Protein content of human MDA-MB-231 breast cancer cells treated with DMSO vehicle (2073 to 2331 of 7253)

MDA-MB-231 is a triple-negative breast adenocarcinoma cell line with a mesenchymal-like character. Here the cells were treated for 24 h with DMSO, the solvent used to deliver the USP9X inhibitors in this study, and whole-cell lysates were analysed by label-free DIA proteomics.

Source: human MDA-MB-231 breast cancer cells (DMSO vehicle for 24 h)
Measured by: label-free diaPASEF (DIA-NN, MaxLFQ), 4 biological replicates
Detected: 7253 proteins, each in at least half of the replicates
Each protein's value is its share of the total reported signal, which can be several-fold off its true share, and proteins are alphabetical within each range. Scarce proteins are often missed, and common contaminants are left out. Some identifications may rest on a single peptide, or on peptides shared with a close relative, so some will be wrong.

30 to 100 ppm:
ABCF3 (ATP-binding cassette sub-family F member 3); ABHD10 (Palmitoyl-protein thioesterase ABHD10, mitochondrial); ABHD14B (Putative protein-lysine deacylase ABHD14B); ACAD9 (Complex I assembly factor ACAD9, mitochondrial); ACYP2 (Acylphosphatase-2); ADISSP (Adipose-secreted signaling protein); AFG2A (ATPase family gene 2 protein homolog A); AHCYL1/AHCYL2 (S-adenosylhomocysteine hydrolase-like protein 1); AHNAK2 (Protein AHNAK2); ALDH1A1/ALDH2 (Aldehyde dehydrogenase 1A1); AMPD2 (AMP deaminase 2); AP1G2 (AP-1 complex subunit gamma-like 2); AP3M1 (AP-3 complex subunit mu-1); APP (Amyloid-beta precursor protein); ARFGAP1 (ADP-ribosylation factor GTPase-activating protein 1); ARHGEF28 (Rho guanine nucleotide exchange factor 28); ASF1B/ASF1A (Histone chaperone ASF1B); ATG3 (Ubiquitin-like-conjugating enzyme ATG3); ATP2B1/ATP2B4 (Plasma membrane calcium-transporting ATPase 1); ATP5MJ (ATP synthase F(0) complex subunit j, mitochondrial); ATP6AP1 (V-type proton ATPase subunit S1); BAZ1B (Tyrosine-protein kinase BAZ1B); BCL2L1 (Bcl-2-like protein 1); BDH1 (D-beta-hydroxybutyrate dehydrogenase, mitochondrial); BLVRB (Flavin reductase (NADPH)); BMI1/PCGF2 (Polycomb complex protein BMI-1); BMS1 (Ribosome biogenesis protein BMS1 homolog); BOLA3 (BolA-like protein 3); BROX (BRO1 domain-containing protein BROX); BUD31 (Protein BUD31 homolog).
CACHD1 (VWFA and cache domain-containing protein 1); CBFB (Core-binding factor subunit beta); CCDC86 (Coiled-coil domain-containing protein 86); CD276 (CD276 antigen); CDC123 (Translation initiation factor eIF2 assembly protein); CEBPZ (CCAAT/enhancer-binding protein zeta); CELF2/CELF1 (CUGBP Elav-like family member 2); CEP170 (Centrosomal protein of 170 kDa); CHMP4B (Charged multivesicular body protein 4b); CHTOP (Chromatin target of PRMT1 protein); CIP2A (Protein CIP2A); CLCC1 (Chloride channel CLIC-like protein 1); CLPP (ATP-dependent Clp protease proteolytic subunit, mitochondrial); CLPTM1 (Putative lipid scramblase CLPTM1); CLUH (Clustered mitochondria protein homolog); COL13A1 (Collagen alpha-1(XIII) chain); COLGALT2 (Procollagen galactosyltransferase 2); COX7A2 (Cytochrome c oxidase subunit 7A2, mitochondrial); CRIPT (Cysteine-rich PDZ-binding protein); CSNK1A1 (Casein kinase I isoform alpha); CSRP2 (Cysteine and glycine-rich protein 2); CSTF2T (Cleavage stimulation factor subunit 2 tau variant); CTSC (Dipeptidyl peptidase 1); CYP51A1 (Lanosterol 14-alpha demethylase); DDA1 (DET1- and DDB1-associated protein 1); DDX19A/DDX19B (ATP-dependent RNA helicase DDX19A); DDX24 (ATP-dependent RNA helicase DDX24); DHPS (Deoxyhypusine synthase); DNAJA3 (DnaJ homolog subfamily A member 3, mitochondrial); DNAJC3 (DnaJ homolog subfamily C member 3).
DNPEP (Aspartyl aminopeptidase); DPP9 (Dipeptidyl peptidase 9); DSG2 (Desmoglein-2); DUSP3 (Dual specificity protein phosphatase 3); DYNLRB1 (Dynein light chain roadblock-type 1); EDC4 (Enhancer of mRNA-decapping protein 4); ELOVL1 (Very long chain fatty acid elongase 1); EPS15L1 (Epidermal growth factor receptor substrate 15-like 1); ERAP1 (Endoplasmic reticulum aminopeptidase 1); ERCC6L (DNA excision repair protein ERCC-6-like); ERI3 (ERI1 exoribonuclease 3); ESAM (Endothelial cell-selective adhesion molecule); EXOC5 (Exocyst complex component 5); EXOSC1 (Exosome complex component CSL4); EXOSC10 (Exosome complex component 10); EXOSC2 (Exosome complex component RRP4); EXOSC3 (Exosome complex component RRP40); EXOSC5 (Exosome complex component RRP46); EXOSC9 (Exosome complex component RRP45); FAH (Fumarylacetoacetase); FAM3C (Protein FAM3C); FAM98B (Protein FAM98B); FBXL18 (F-box/LRR-repeat protein 18); FLOT1 (Flotillin-1); FOXK1 (Forkhead box protein K1); FTH1 (Ferritin heavy chain); GABPA (GA-binding protein alpha chain); GALE (UDP-glucose 4-epimerase); GBA1 (Lysosomal acid glucosylceramidase); GCDH (Glutaryl-CoA dehydrogenase, mitochondrial).
GLMN (Glomulin); GLTP (Glycolipid transfer protein); GMDS (GDP-mannose 4,6 dehydratase); GORASP2 (Golgi reassembly-stacking protein 2); GPAT3 (Glycerol-3-phosphate acyltransferase 3); GPKOW (G-patch domain and KOW motifs-containing protein); GSDME (Gasdermin-E); GSR (Glutathione reductase, mitochondrial); GSTK1 (Glutathione S-transferase kappa 1); GSTZ1 (Maleylacetoacetate isomerase); GTF2F1 (General transcription factor IIF subunit 1); GTF2I (General transcription factor II-I); GTPBP2 (GTP-binding protein 2); HIBADH (3-hydroxyisobutyrate dehydrogenase, mitochondrial); HMGN2 (Non-histone chromosomal protein HMG-17); HMGN5 (High mobility group nucleosome-binding domain-containing protein 5); HRAS (GTPase HRas); IDH3A (Isocitrate dehydrogenase [NAD] subunit alpha, mitochondrial); IGFBP4 (Insulin-like growth factor-binding protein 4); INF2 (Inverted formin-2); IQGAP3 (Ras GTPase-activating-like protein IQGAP3); ITGB4 (Integrin beta-4); ITPR3 (Inositol 1,4,5-trisphosphate-gated calcium channel ITPR3); IVD (Isovaleryl-CoA dehydrogenase, mitochondrial); JAGN1 (Protein jagunal homolog 1); KDSR (3-ketodihydrosphingosine reductase); KIF4A (Chromosome-associated kinesin KIF4A); LACTB (Serine beta-lactamase-like protein LACTB, mitochondrial); LLPH (Protein LLP homolog); LNPK (Endoplasmic reticulum junction formation protein lunapark).
LPCAT1 (Lysophosphatidylcholine acyltransferase 1); LRPAP1 (Alpha-2-macroglobulin receptor-associated protein); LRRC40 (Leucine-rich repeat-containing protein 40); LYPLA2 (Acyl-protein thioesterase 2); MAP2K2 (Dual specificity mitogen-activated protein kinase kinase 2); MCFD2 (Multiple coagulation factor deficiency protein 2); MED1 (Mediator of RNA polymerase II transcription subunit 1); MPRIP (Myosin phosphatase Rho-interacting protein); MRE11 (Double-strand break repair protein MRE11); MRPL21 (Large ribosomal subunit protein bL21m); MRPL33 (Large ribosomal subunit protein bL33m); MRPL38 (Large ribosomal subunit protein mL38); MRPL53 (Large ribosomal subunit protein mL53); MRPL55 (Large ribosomal subunit protein mL55); MRPL9 (Large ribosomal subunit protein bL9m); MRPS16 (Small ribosomal subunit protein bS16m); MRPS2 (Small ribosomal subunit protein uS2m); MRPS6 (Small ribosomal subunit protein bS6m); MRPS9 (Small ribosomal subunit protein uS9m); MT-ND1 (NADH-ubiquinone oxidoreductase chain 1); MTCL1 (Microtubule cross-linking factor 1); NCOA5 (Nuclear receptor coactivator 5); NDC80 (Kinetochore protein NDC80 homolog); NDRG3 (Protein NDRG3); NDUFA2 (NADH dehydrogenase [ubiquinone] 1 alpha subcomplex subunit 2); NDUFA6 (NADH dehydrogenase [ubiquinone] 1 alpha subcomplex subunit 6); NDUFAF3 (NADH dehydrogenase [ubiquinone] 1 alpha subcomplex assembly factor 3); NECTIN2 (Nectin-2); NELFCD (Negative elongation factor C/D); NEMF (Ribosome quality control complex subunit NEMF).
NFS1 (Cysteine desulfurase); NGLY1 (Peptide-N(4)-(N-acetyl-beta-glucosaminyl)asparagine amidase); NHLRC2 (NHL repeat-containing protein 2); NOP10 (H/ACA ribonucleoprotein complex subunit 3); NRM (Nurim); NUDT3 (Diphosphoinositol polyphosphate phosphohydrolase 1); NUP160 (Nuclear pore complex protein Nup160); NUP188 (Nucleoporin NUP188); NXF1 (Nuclear RNA export factor 1); OGFR (Opioid growth factor receptor); OSBPL10 (Oxysterol-binding protein-related protein 10); OSBPL11/OSBPL10 (Oxysterol-binding protein-related protein 11); OSGEP (tRNA N6-adenosine threonylcarbamoyltransferase); PDCD2L (Programmed cell death protein 2-like); PELO (Protein pelota homolog); PFKFB2 (6-phosphofructo-2-kinase/fructose-2,6-bisphosphatase 2); PHAX (Phosphorylated adapter RNA export protein); PHLDA1 (Pleckstrin homology-like domain family A member 1); PHLDB2 (Pleckstrin homology-like domain family B member 2); PLEKHA6 (Pleckstrin homology domain-containing family A member 6); PLOD2 (Procollagen-lysine,2-oxoglutarate 5-dioxygenase 2); PNPO (Pyridoxine-5'-phosphate oxidase); POLR1G (DNA-directed RNA polymerase I subunit RPA34); POLR2A (DNA-directed RNA polymerase II subunit RPB1); POLR2B (DNA-directed RNA polymerase II subunit RPB2); PPP1R13L (RelA-associated inhibitor); PREB (Guanine nucleotide-exchange factor SEC12); PRKCA (Protein kinase C alpha type); PRPF38A (Pre-mRNA-splicing factor 38A); PSMD10 (26S proteasome non-ATPase regulatory subunit 10).
PSMF1 (Proteasome inhibitor PI31 subunit); PSMG3 (Proteasome assembly chaperone 3); PTGES (Prostaglandin E synthase); PUM1/PUM2 (Pumilio homolog 1); PVR (Poliovirus receptor); RABGGTA (Geranylgeranyl transferase type-2 subunit alpha); RAE1 (mRNA export factor RAE1); RAI14 (Ankycorbin); RAP1A (Ras-related protein Rap-1A); RAPH1 (Ras-associated and pleckstrin homology domains-containing protein 1); RBM10 (RNA-binding protein 10); RBM22 (Pre-mRNA-splicing factor RBM22); RBM34 (RNA-binding protein 34); RBM42 (RNA-binding protein 42); RNMT (mRNA cap guanine-N(7) methyltransferase); ROCK2 (Rho-associated protein kinase 2); RUFY2/RUFY1 (RUN and FYVE domain-containing protein 2); RWDD1 (RWD domain-containing protein 1); RXRB (Retinoic acid receptor RXR-beta); SAMHD1 (Deoxynucleoside triphosphate triphosphohydrolase SAMHD1); SCAMP2 (Secretory carrier-associated membrane protein 2); SEC24B (Protein transport protein Sec24B); SEC63 (Translocation protein SEC63 homolog); SEPTIN10 (Septin-10); SF3B6 (Splicing factor 3B subunit 6); SH3KBP1 (SH3 domain-containing kinase-binding protein 1); SHMT1/SHMT2 (Serine hydroxymethyltransferase, cytosolic); SLC25A10 (Mitochondrial dicarboxylate carrier); SLC25A13 (Electrogenic aspartate/glutamate antiporter SLC25A13, mitochondrial); SLK (STE20-like serine/threonine-protein kinase).
SLTM (SAFB-like transcription modulator); SMCHD1 (Structural maintenance of chromosomes flexible hinge domain-containing protein 1); SMNDC1 (Survival of motor neuron-related-splicing factor 30); SRRM1 (Serine/arginine repetitive matrix protein 1); STAMBP (STAM-binding protein); STAT3 (Signal transducer and activator of transcription 3); STEAP3 (Metalloreductase STEAP3); STX4 (Syntaxin-4); SUCLA2 (Succinate--CoA ligase [ADP-forming] subunit beta, mitochondrial); SUMF2 (Inactive C-alpha-formylglycine-generating enzyme 2); SUZ12 (Polycomb protein SUZ12); SYMPK (Symplekin); THOP1 (Thimet oligopeptidase); TJP1 (Tight junction protein 1); TMEM123 (Porimin); TMEM41B (Transmembrane protein 41B); TMX3 (Protein disulfide-isomerase TMX3); TNPO3 (Transportin-3); TOP2B (DNA topoisomerase 2-beta); TOR1AIP1 (Torsin-1A-interacting protein 1); TOR1AIP2 (Torsin-1A-interacting protein 2); TP53 (Cellular tumor antigen p53); TP53RK (EKC/KEOPS complex subunit TP53RK); TPD52 (Tumor protein D52); TPP2 (Tripeptidyl-peptidase 2); TRMT1 (tRNA (guanine(26)-N(2))-dimethyltransferase); TST (Thiosulfate sulfurtransferase); UBE3C (Ubiquitin-protein ligase E3C); UBQLN1 (Ubiquilin-1); UBTD1 (Ubiquitin domain-containing protein 1).
UCHL5 (Ubiquitin carboxyl-terminal hydrolase isozyme L5); UFL1 (E3 UFM1-protein ligase 1); UMPS (Uridine 5'-monophosphate synthase); URB1 (Nucleolar pre-ribosomal-associated protein 1); USP19 (Ubiquitin carboxyl-terminal hydrolase 19); USP24 (Ubiquitin carboxyl-terminal hydrolase 24); USP9X (Ubiquitin carboxyl-terminal hydrolase 9X); USP9Y/USP9X (Ubiquitin carboxyl-terminal hydrolase 9Y); UTP14A (U3 small nucleolar RNA-associated protein 14 homolog A); UTP15 (U3 small nucleolar RNA-associated protein 15 homolog); UTP18 (U3 small nucleolar RNA-associated protein 18 homolog); UTP20 (Small subunit processome component 20 homolog); VKORC1L1 (Vitamin K epoxide reductase complex subunit 1-like protein 1); WDR26 (WD repeat-containing protein 26); YIPF4 (Protein YIPF4); YME1L1 (ATP-dependent zinc metalloprotease YME1L1); YTHDC2 (3'-5' RNA helicase YTHDC2); YTHDF2 (YTH domain-containing family protein 2); ZC3HAV1 (Zinc finger CCCH-type antiviral protein 1).